# opcml Opioid-binding protein/cell adhesion molecule isoform X1, Danio rerio

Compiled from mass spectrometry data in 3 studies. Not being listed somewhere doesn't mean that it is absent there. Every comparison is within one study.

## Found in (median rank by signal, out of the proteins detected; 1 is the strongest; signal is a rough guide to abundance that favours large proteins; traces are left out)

  larva  no. 1800 of 6000 (1 study)
  PAC2 cells  no. 2700 of 6400 (1 study)
  eye  no. 1800 of 2700 (1 study)

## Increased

  day 28 (late stationary phase) vs day 4 (early exponential phase), in zebrafish PAC2 embryonic cell line cultured cells: 1.7x (n=3)